# Proteins in the detergent-insoluble fraction of secreted material from human IGR37 melanoma cells [1-208 of 417]

Conditioned medium from IGR37 metastatic melanoma cells was treated with detergent and ultracentrifuged. The pelleted insoluble material was analysed; this fraction is where secreted amyloid fibrils, such as those formed by PMEL, are expected to collect.

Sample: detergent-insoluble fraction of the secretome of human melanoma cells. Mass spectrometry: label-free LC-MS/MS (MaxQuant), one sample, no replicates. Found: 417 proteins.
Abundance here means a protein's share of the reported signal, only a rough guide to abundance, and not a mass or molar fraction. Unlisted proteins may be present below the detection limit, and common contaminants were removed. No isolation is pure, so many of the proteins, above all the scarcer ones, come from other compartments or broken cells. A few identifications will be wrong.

| rank | gene name | accession | description | amount (%) | known location |
| --- | --- | --- | --- | --- | --- |
| 1 | FN1 | P02751 | Fibronectin | 11 | secreted and extracellular space |
| 2 | SDCBP | O00560 | Syntenin-1 | 7.1 | cell junction and focal adhesion |
| 3 | GAPDH | P04406 | Glyceraldehyde-3-phosphate dehydrogenase | 5.5 | cytoplasm and cytosol |
| 4 | PKM | P14618 | Pyruvate kinase PKM | 3.5 | cytoplasm and nucleus |
| 5 | PDCD6IP | Q8WUM4 | Programmed cell death 6-interacting protein | 2.7 | cytoplasm and cytosol |
| 6 | EEF1A1P5/EEF1A1/EEF1A2 | Q5VTE0 | Putative elongation factor 1-alpha-like 3 | 2.2 | cytoplasm |
| 7 | ACTB/ACTG1 | P60709 | Actin, cytoplasmic 1 | 1.5 | cytoplasm and cytoskeleton |
| 8 | EEF2 | P13639 | Elongation factor 2 | 1.5 | cytoplasm and nucleus |
| 9 | RPL3 | P39023 | Large ribosomal subunit protein uL3 | 1.3 | nucleus and nucleolus |
| 10 | UBB | B4DV12 | Polyubiquitin-B | 1 |  |
| 11 | HSPA8 | P11142 | Heat shock cognate 71 kDa protein | 0.96 | cytoplasm and melanosome |
| 12 | HSPG2 | P98160 | Basement membrane-specific heparan sulfate proteoglycan core protein | 0.92 | secreted and extracellular space |
| 13 | SERPINE2 | P07093 | Glia-derived nexin | 0.92 | secreted and extracellular space |
| 14 | HSP90AB1/HSP90AB3P | P08238 | Heat shock protein HSP 90-beta | 0.79 | cytoplasm and melanosome |
| 15 | ALDOA | P04075 | Fructose-bisphosphate aldolase A | 0.75 | cytoplasm and myofibril |
| 16 | CHMP1B | Q7LBR1 | Charged multivesicular body protein 1b | 0.69 | cytoplasm and cytosol |
| 17 | H2AC6/H2AC25/H2AC4 | Q93077 | Histone H2A type 1-C | 0.65 | nucleus and chromosome |
| 18 | FASN | P49327 | Fatty acid synthase | 0.65 | cytoplasm and melanosome |
| 19 | CTSD | P07339 | Cathepsin D | 0.64 | lysosome and melanosome |
| 20 | LDHA | P00338 | L-lactate dehydrogenase A chain | 0.63 | cytoplasm |
| 21 | ENO1 | P06733 | Alpha-enolase | 0.63 | cytoplasm and cell membrane |
| 22 | HSPD1 | P10809 | 60 kDa heat shock protein, mitochondrial | 0.62 | mitochondrion |
| 23 | PGK1 | P00558 | Phosphoglycerate kinase 1 | 0.6 | cytoplasm and cytosol |
| 24 | LGALS3BP | Q08380 | Galectin-3-binding protein | 0.56 | secreted and extracellular space |
| 25 | RPS3A | P61247 | Small ribosomal subunit protein eS1 | 0.54 | cytoplasm and nucleus |
| 26 | ANXA2/ANXA2P2 | P07355 | Annexin A2 | 0.54 | secreted and extracellular space |
| 27 | TUBB | P07437 | Tubulin beta chain | 0.53 | cytoplasm and cytoskeleton |
| 28 | ANKFY1 | Q9P2R3 | Rabankyrin-5 | 0.52 | cytoplasm and endosome membrane |
| 29 | NCL | P19338 | Nucleolin | 0.5 | nucleus and nucleolus |
| 30 | RPL6 | Q02878 | Large ribosomal subunit protein eL6 | 0.48 | cytoplasm and cytosol |
| 31 | RPL4 | P36578 | Large ribosomal subunit protein uL4 | 0.46 | cytoplasm |
| 32 | TKT | P29401 | Transketolase | 0.41 |  |
| 33 | ATP6AP2 | O75787 | Renin receptor | 0.4 | endoplasmic reticulum and lysosome |
| 34 | RPL8 | P62917 | Large ribosomal subunit protein uL2 | 0.4 | cytoplasm |
| 35 | PRDX1 | Q06830 | Peroxiredoxin-1 | 0.38 | cytoplasm and melanosome |
| 36 | TNC | P24821 | Tenascin | 0.38 | secreted and extracellular space |
| 37 | CLTC | Q00610 | Clathrin heavy chain 1 | 0.38 | cytoplasmic vesicle membrane and membrane |
| 38 | TTYH3 | Q9C0H2 | Protein tweety homolog 3 | 0.37 | cell membrane |
| 39 | FLNA | P21333 | Filamin-A | 0.36 | cytoplasm and cell cortex |
| 40 | PPIA/PPIAL4F/PPIAL4C/… | P62937 | Peptidyl-prolyl cis-trans isomerase A | 0.35 | cytoplasm and secreted |
| 41 | LDHB | P07195 | L-lactate dehydrogenase B chain | 0.34 | cytoplasm and mitochondrion |
| 42 | SH3GL1 | Q99961 | Endophilin-A2 | 0.34 | cytoplasm and early endosome membrane |
| 43 | PLOD3 | O60568 | Multifunctional procollagen lysine hydroxylase and glycosyltransferase LH3 | 0.34 | rough endoplasmic reticulum and endoplasmic reticulum |
| 44 | RPS3 | P23396 | Small ribosomal subunit protein uS3 | 0.34 | cytoplasm and nucleus |
| 45 | PLOD1 | Q02809 | Procollagen-lysine,2-oxoglutarate 5-dioxygenase 1 | 0.31 | rough endoplasmic reticulum membrane |
| 46 | CHMP2A | O43633 | Charged multivesicular body protein 2a | 0.31 | late endosome membrane and nucleus |
| 47 | ASAH1 | Q13510 | Acid ceramidase | 0.31 | lysosome and secreted |
| 48 | RAB13 | P51153 | Ras-related protein Rab-13 | 0.31 | cell membrane and cytoplasmic vesicle membrane |
| 49 | RPS4X | P62701 | Small ribosomal subunit protein eS4, X isoform | 0.29 | cytoplasm and nucleus |
| 50 | EMILIN2 | Q9BXX0 | EMILIN-2 | 0.29 | secreted and extracellular space |
| 51 | RPL5 | P46777 | Large ribosomal subunit protein uL18 | 0.28 | cytoplasm and nucleus |
| 52 | LAMA1 | P25391 | Laminin subunit alpha-1 | 0.28 | secreted and extracellular space |
| 53 | SND1 | Q7KZF4 | Staphylococcal nuclease domain-containing protein 1 | 0.27 | cytoplasm and nucleus |
| 54 | RPL7 | P18124 | Large ribosomal subunit protein uL30 | 0.26 | cytoplasm |
| 55 | CCT8 | P50990 | T-complex protein 1 subunit theta | 0.25 | cytoplasm and cytoskeleton |
| 56 | VPS4A | Q9UN37 | Vacuolar protein sorting-associated protein 4A | 0.25 | late endosome membrane and midbody |
| 57 | TSG101 | Q99816 | Tumor susceptibility gene 101 protein | 0.24 | cytoplasm and early endosome membrane |
| 58 | KPNB1 | Q14974 | Importin subunit beta-1 | 0.24 | cytoplasm and nucleus |
| 59 | CCT6A | P40227 | T-complex protein 1 subunit zeta | 0.24 | cytoplasm |
| 60 | H2BC13/H2BC14/H2BC15/… | Q99880 | Histone H2B type 1-L | 0.24 | nucleus and chromosome |
| 61 | CCT4 | P50991 | T-complex protein 1 subunit delta | 0.24 | cytoplasm and melanosome |
| 62 | RPL19 | P84098 | Large ribosomal subunit protein eL19 | 0.22 | cytoplasm |
| 63 | PLAT | P00750 | Tissue-type plasminogen activator | 0.22 | secreted and extracellular space |
| 64 | CCT2 | P78371 | T-complex protein 1 subunit beta | 0.21 | cytoplasm |
| 65 | RPL28 | P46779 | Large ribosomal subunit protein eL28 | 0.21 | cytoplasm |
| 66 | ACLY | P53396 | ATP-citrate synthase | 0.21 | cytoplasm and cytosol |
| 67 | CHMP4B | Q9H444 | Charged multivesicular body protein 4b | 0.21 | cytoplasm and cytosol |
| 68 | ACTN1 | P12814 | Alpha-actinin-1 | 0.21 | cytoplasm and cytoskeleton |
| 69 | OCA2 | Q04671 | P protein | 0.2 | melanosome membrane |
| 70 | MYH9 | P35579 | Myosin-9 | 0.19 | cytoplasm and cytoskeleton |
| 71 | APOE | P02649 | Apolipoprotein E | 0.19 | secreted and extracellular space |
| 72 | RPS18 | P62269 | Small ribosomal subunit protein uS13 | 0.19 | cytoplasm |
| 73 | RPL27 | P61353 | Large ribosomal subunit protein eL27 | 0.19 | cytoplasm and cytosol |
| 74 | TUBA1A/TUBA1C/TUBA1B/… | Q71U36 | Tubulin alpha-1A chain | 0.19 | cytoplasm and cytoskeleton |
| 75 | EEF1G | P26641 | Elongation factor 1-gamma | 0.19 |  |
| 76 | IQGAP1 | P46940 | Ras GTPase-activating-like protein IQGAP1 | 0.18 | cell membrane and nucleus |
| 77 | LMNA | P02545 | Prelamin-A/C | 0.18 | nucleus and nucleoplasm |
| 78 | RPL7A | P62424 | Large ribosomal subunit protein eL8 | 0.18 | cytoplasm |
| 79 | H1-2/H1-4/H1-3 | P16403 | Histone H1.2 | 0.18 | nucleus and chromosome |
| 80 | IST1 | P53990 | IST1 homolog | 0.17 | cytoplasmic vesicle and cytoplasm |
| 81 | QSOX1 | O00391 | Sulfhydryl oxidase 1 | 0.17 | Golgi and secreted |
| 82 | NPM1 | P06748 | Nucleophosmin | 0.17 | nucleus and nucleolus |
| 83 | TFRC | P02786 | Transferrin receptor protein 1 | 0.17 | cell membrane and melanosome |
| 84 | DIP2B | Q9P265 | Disco-interacting protein 2 homolog B | 0.17 | cell projection and dendrite |
| 85 | CCT5 | P48643 | T-complex protein 1 subunit epsilon | 0.17 | cytoplasm and cytoskeleton |
| 86 | S100A6 | P06703 | Protein S100-A6 | 0.17 | nucleus and cytoplasm |
| 87 | YWHAZ | P63104 | 14-3-3 protein zeta/delta | 0.16 | cytoplasm and melanosome |
| 88 | RPS24 | P62847 | Small ribosomal subunit protein eS24 | 0.16 | cytoplasm and nucleus |
| 89 | WDR1 | O75083 | WD repeat-containing protein 1 | 0.16 | cytoplasm and cytoskeleton |
| 90 | RPL30 | P62888 | Large ribosomal subunit protein eL30 | 0.16 | cytoplasm |
| 91 | LGALS3 | P17931 | Galectin-3 | 0.16 | cytoplasm and nucleus |
| 92 | IGSF3 | O75054 | Immunoglobulin superfamily member 3 | 0.16 | membrane |
| 93 | CFL1/CFL2 | P23528 | Cofilin-1 | 0.15 | nucleus and cytoplasm |
| 94 | TTYH2 | Q9BSA4 | Protein tweety homolog 2 | 0.15 | cell membrane |
| 95 | LAMB1 | P07942 | Laminin subunit beta-1 | 0.15 | secreted and extracellular space |
| 96 | RPS15A | P62244 | Small ribosomal subunit protein uS8 | 0.15 | cytoplasm and nucleus |
| 97 | PMEL | P40967 | Melanocyte protein PMEL | 0.15 | endoplasmic reticulum and Golgi |
| 98 | CHMP5 | Q9NZZ3 | Charged multivesicular body protein 5 | 0.15 | cytoplasm and cytosol |
| 99 | UBA1 | P22314 | Ubiquitin-like modifier-activating enzyme 1 | 0.14 | cytoplasm and mitochondrion |
| 100 | RPS2 | P15880 | Small ribosomal subunit protein uS5 | 0.14 | cytoplasm and nucleus |
| 101 | CLSTN1 | O94985 | Calsyntenin-1 | 0.14 | postsynaptic cell membrane and endoplasmic reticulum |
| 102 | EPRS1 | P07814 | Bifunctional glutamate/proline--tRNA ligase | 0.14 | cytoplasm and cytosol |
| 103 | RAB7A | P51149 | Ras-related protein Rab-7a | 0.14 | cytoplasmic vesicle and phagosome membrane |
| 104 | NQO1 | P15559 | NAD(P)H dehydrogenase [quinone] 1 | 0.14 | cytoplasm and cytosol |
| 105 | CAPZB | P47756 | F-actin-capping protein subunit beta | 0.14 | cytoplasm and cytoskeleton |
| 106 | EIF3A | Q14152 | Eukaryotic translation initiation factor 3 subunit A | 0.13 | cytoplasm |
| 107 | CAPG | P40121 | Macrophage-capping protein | 0.13 | nucleus and cytoplasm |
| 108 | HNRNPC | P07910 | Heterogeneous nuclear ribonucleoproteins C1/C2 | 0.13 | nucleus |
| 109 | RPS11 | P62280 | Small ribosomal subunit protein uS17 | 0.13 | cytoplasm and nucleus |
| 110 | HSPA9 | P38646 | Stress-70 protein, mitochondrial | 0.13 | mitochondrion and nucleus |
| 111 | LAMC1 | P11047 | Laminin subunit gamma-1 | 0.13 | secreted and extracellular space |
| 112 | MYO10 | Q9HD67 | Unconventional myosin-X | 0.13 | cytoplasm and cytosol |
| 113 | TLN1 | Q9Y490 | Talin-1 | 0.13 | cell projection and ruffle membrane |
| 114 | COL6A1 | P12109 | Collagen alpha-1(VI) chain | 0.13 | secreted and extracellular space |
| 115 | AP2B1 | P63010 | AP-2 complex subunit beta | 0.12 | cell membrane and membrane |
| 116 | CSPG4 | Q6UVK1 | Chondroitin sulfate proteoglycan 4 | 0.12 | cell membrane and apical cell membrane |
| 117 | CSE1L | P55060 | Exportin-2 | 0.12 | cytoplasm and nucleus |
| 118 | CCT3 | P49368 | T-complex protein 1 subunit gamma | 0.12 | cytoplasm |
| 119 | QPCT | Q16769 | Glutaminyl-peptide cyclotransferase | 0.12 | secreted |
| 120 | GNAI3/GNAI1/GNAI2 | P08754 | Guanine nucleotide-binding protein G(i) subunit alpha-3 | 0.12 | cytoplasm and cell membrane |
| 121 | TSPAN10 | Q9H1Z9 | Tetraspanin-10 | 0.11 | cell membrane |
| 122 | ATP6V1B2/ATP6V1B1 | P21281 | V-type proton ATPase subunit B, brain isoform | 0.11 | apical cell membrane and melanosome |
| 123 | GARS1 | P41250 | Glycine--tRNA ligase | 0.11 | cytoplasm and cell projection |
| 124 | ANGPTL2 | Q9UKU9 | Angiopoietin-related protein 2 | 0.11 | secreted |
| 125 | ZC3HAV1 | Q7Z2W4 | Zinc finger CCCH-type antiviral protein 1 | 0.11 | cytoplasm and nucleus |
| 126 | HLA-A | P04439 | HLA class I histocompatibility antigen, A alpha chain | 0.11 | cell membrane and endoplasmic reticulum |
| 127 | PLEC | Q15149 | Plectin | 0.11 | cytoplasm and cytoskeleton |
| 128 | PYGL | P06737 | Glycogen phosphorylase, liver form | 0.11 | cytoplasm and cytosol |
| 129 | ACTR3 | P61158 | Actin-related protein 3 | 0.1 | cytoplasm and cytoskeleton |
| 130 | MYO1D | O94832 | Unconventional myosin-Id | 0.1 | cytoplasm and perikaryon |
| 131 | CLCN7 | P51798 | H(+)/Cl(-) exchange transporter 7 | 0.1 | lysosome |
| 132 | EIF4A1 | P60842 | Eukaryotic initiation factor 4A-I | 0.1 | cytoplasm and perinuclear region |
| 133 | RAB1A | P62820 | Ras-related protein Rab-1A | 0.1 | Golgi and endoplasmic reticulum |
| 134 | MINK1 | Q8N4C8 | Misshapen-like kinase 1 | 0.099 | cytoplasm and postsynaptic density |
| 135 | H1-0 | P07305 | Histone H1.0 | 0.097 | nucleus and chromosome |
| 136 | PDCD6 | O75340 | Programmed cell death protein 6 | 0.096 | endoplasmic reticulum and cytoplasmic vesicle |
| 137 | NCKAP1 | Q9Y2A7 | Nck-associated protein 1 | 0.096 | cell membrane and cell projection |
| 138 | RPS6 | P62753 | Small ribosomal subunit protein eS6 | 0.095 | cytoplasm and nucleus |
| 139 | PRDX2 | P32119 | Peroxiredoxin-2 | 0.094 | cytoplasm |
| 140 | DNAJA1 | P31689 | DnaJ homolog subfamily A member 1 | 0.094 | membrane and cytoplasm |
| 141 | XRCC6 | P12956 | X-ray repair cross-complementing protein 6 | 0.092 | nucleus and chromosome |
| 142 | SRSF6 | Q13247 | Serine/arginine-rich splicing factor 6 | 0.092 | nucleus |
| 143 | HSPA1A/HSPA1B/HSPA1L/… | P0DMV8 | Heat shock 70 kDa protein 1A | 0.089 | cytoplasm and nucleus |
| 144 | CDK1 | P06493 | Cyclin-dependent kinase 1 | 0.089 | nucleus and cytoplasm |
| 145 | NEDD4L | Q96PU5 | E3 ubiquitin-protein ligase NEDD4-like | 0.085 | cytoplasm and Golgi |
| 146 | FYN/YES1 | P06241 | Tyrosine-protein kinase Fyn | 0.084 | cytoplasm and nucleus |
| 147 | SF3B1 | O75533 | Splicing factor 3B subunit 1 | 0.083 | nucleus |
| 148 | IPO5 | O00410 | Importin-5 | 0.083 | cytoplasm and nucleus |
| 149 | CPVL | Q9H3G5 | Probable serine carboxypeptidase CPVL | 0.083 |  |
| 150 | AHCYL1/AHCYL2 | O43865 | S-adenosylhomocysteine hydrolase-like protein 1 | 0.083 | endoplasmic reticulum and cytoplasm |
| 151 | CNP | P09543 | 2',3'-cyclic-nucleotide 3'-phosphodiesterase | 0.082 | membrane and melanosome |
| 152 | RAB38 | P57729 | Ras-related protein Rab-38 | 0.082 | cell membrane and melanosome |
| 153 | PPIB | P23284 | Peptidyl-prolyl cis-trans isomerase B | 0.081 | virion and endoplasmic reticulum |
| 154 | RPL35A | P18077 | Large ribosomal subunit protein eL33 | 0.081 | cytoplasm |
| 155 | HNRNPH1 | P31943 | Heterogeneous nuclear ribonucleoprotein H | 0.081 | nucleus and nucleoplasm |
| 156 | AHCY | P23526 | Adenosylhomocysteinase | 0.079 | cytoplasm and melanosome |
| 157 | VAMP7 | P51809 | Vesicle-associated membrane protein 7 | 0.077 | cytoplasmic vesicle and secretory vesicle membrane |
| 158 | CTSK | P43235 | Cathepsin K | 0.077 | lysosome and secreted |
| 159 | AGRN | O00468 | Agrin | 0.075 | secreted and extracellular space |
| 160 | CCT7 | Q99832 | T-complex protein 1 subunit eta | 0.075 | cytoplasm |
| 161 | VPS4B | O75351 | Vacuolar protein sorting-associated protein 4B | 0.075 | late endosome membrane |
| 162 | DYNC1H1 | Q14204 | Cytoplasmic dynein 1 heavy chain 1 | 0.075 | cytoplasm and cytoskeleton |
| 163 | HSPB1 | P04792 | Heat shock protein beta-1 | 0.074 | cytoplasm and nucleus |
| 164 | RPL14 | P50914 | Large ribosomal subunit protein eL14 | 0.074 | cytoplasm |
| 165 | RAC1/RAC3/RAC2 | P63000 | Ras-related C3 botulinum toxin substrate 1 | 0.072 | cell membrane and melanosome |
| 166 | PTPRS | Q13332 | Receptor-type tyrosine-protein phosphatase S | 0.072 | cell membrane and cell projection |
| 167 | NONO | Q15233 | Non-POU domain-containing octamer-binding protein | 0.072 | nucleus and nucleolus |
| 168 | EFTUD2 | Q15029 | 116 kDa U5 small nuclear ribonucleoprotein component | 0.071 | nucleus |
| 169 | TCP1 | P17987 | T-complex protein 1 subunit alpha | 0.07 | cytoplasm and cytosol |
| 170 | DHX9 | Q08211 | ATP-dependent RNA helicase A | 0.07 | nucleus and nucleoplasm |
| 171 | SRSF2 | Q01130 | Serine/arginine-rich splicing factor 2 | 0.068 | nucleus and nucleoplasm |
| 172 | HNRNPA2B1 | P22626 | Heterogeneous nuclear ribonucleoproteins A2/B1 | 0.068 | nucleus and nucleoplasm |
| 173 | AHNAK | Q09666 | Neuroblast differentiation-associated protein AHNAK | 0.068 | nucleus |
| 174 | TRA2B/TRA2A | P62995 | Transformer-2 protein homolog beta | 0.068 | nucleus |
| 175 | SF3B3 | Q15393 | Splicing factor 3B subunit 3 | 0.067 | nucleus |
| 176 | RPS5 | P46782 | Small ribosomal subunit protein uS7 | 0.067 | cytoplasm and nucleus |
| 177 | AP2M1 | Q96CW1 | AP-2 complex subunit mu | 0.067 | cell membrane and membrane |
| 178 | VCP | P55072 | Transitional endoplasmic reticulum ATPase | 0.066 | cytoplasm and cytosol |
| 179 | CYFIP1 | Q7L576 | Cytoplasmic FMR1-interacting protein 1 | 0.065 | cytoplasm and perinuclear region |
| 180 | PRKDC | P78527 | DNA-dependent protein kinase catalytic subunit | 0.064 | nucleus and nucleolus |
| 181 | SRPX | P78539 | Sushi repeat-containing protein SRPX | 0.063 | cell surface |
| 182 | HNRNPK | P61978 | Heterogeneous nuclear ribonucleoprotein K | 0.063 | cytoplasm and nucleus |
| 183 | IGF2R | P11717 | Cation-independent mannose-6-phosphate receptor | 0.062 | Golgi and endosome membrane |
| 184 | RACK1 | P63244 | Small ribosomal subunit protein RACK1 | 0.062 | cell membrane and cytoplasm |
| 185 | FARSB | Q9NSD9 | Phenylalanine--tRNA ligase beta subunit | 0.061 | cytoplasm |
| 186 | PPP2R1A | P30153 | Serine/threonine-protein phosphatase 2A 65 kDa regulatory subunit A alpha isoform | 0.061 | cytoplasm and nucleus |
| 187 | GDF15 | Q99988 | Growth/differentiation factor 15 | 0.06 | secreted |
| 188 | RAB27A | P51159 | Ras-related protein Rab-27A | 0.06 | membrane and melanosome |
| 189 | TFG | Q92734 | Protein TFG | 0.06 | endoplasmic reticulum |
| 190 | MET | P08581 | Hepatocyte growth factor receptor | 0.059 | membrane and secreted |
| 191 | ACOT7 | O00154 | Cytosolic acyl coenzyme A thioester hydrolase | 0.059 | cytoplasm and cytosol |
| 192 | FLOT1 | O75955 | Flotillin-1 | 0.058 | cell membrane and endosome |
| 193 | GSN | P06396 | Gelsolin | 0.058 | cytoplasm and cytoskeleton |
| 194 | PLXNA1/PLXNA3 | Q9UIW2 | Plexin-A1 | 0.057 | cell membrane |
| 195 | CEP55 | Q53EZ4 | Centrosomal protein of 55 kDa | 0.056 | cytoplasm and cytoskeleton |
| 196 | PARK7 | Q99497 | Parkinson disease protein 7 | 0.056 | cell membrane and cytoplasm |
| 197 | HSPH1 | Q92598 | Heat shock protein 105 kDa | 0.056 | cytoplasm |
| 198 | TUBB4B/TUBB4A/TUBB2B/… | P68371 | Tubulin beta-4B chain | 0.055 | cytoplasm and cytoskeleton |
| 199 | GDI2 | P50395 | Rab GDP dissociation inhibitor beta | 0.055 | cytoplasm and membrane |
| 200 | EFCAB6 | Q5THR3 | EF-hand calcium-binding domain-containing protein 6 | 0.055 | nucleus and cytoplasm |
| 201 | MSN | P26038 | Moesin | 0.055 | cell membrane and cytoplasm |
| 202 | HNRNPA1 | P09651 | Heterogeneous nuclear ribonucleoprotein A1 | 0.055 | nucleus and cytoplasm |
| 203 | GART | P22102 | Trifunctional purine biosynthetic protein adenosine-3 | 0.054 |  |
| 204 | PSMD1 | Q99460 | 26S proteasome non-ATPase regulatory subunit 1 | 0.054 |  |
| 205 | HTRA1 | Q92743 | Serine protease HTRA1 | 0.053 | cell membrane and secreted |
| 206 | LGI3 | Q8N145 | Leucine-rich repeat LGI family member 3 | 0.052 | secreted and cytoplasmic vesicle |
| 207 | MTHFD1 | P11586 | C-1-tetrahydrofolate synthase, cytoplasmic | 0.052 | cytoplasm |
| 208 | TOP2A | P11388 | DNA topoisomerase 2-alpha | 0.052 | cytoplasm and nucleus |

Fibronectin is among the most abundant proteins, and the matrix proteins perlecan (HSPG2) and tenascin are also present. Markers of extracellular vesicles rank high, including syntenin-1 and ALIX (PDCD6IP) and the ESCRT-III subunits CHMP1B and CHMP2A. This suggests that the insoluble pellet contains vesicles as well as fibrillar aggregates. Values are each protein's share of the total signal in the sample, not absolute amounts.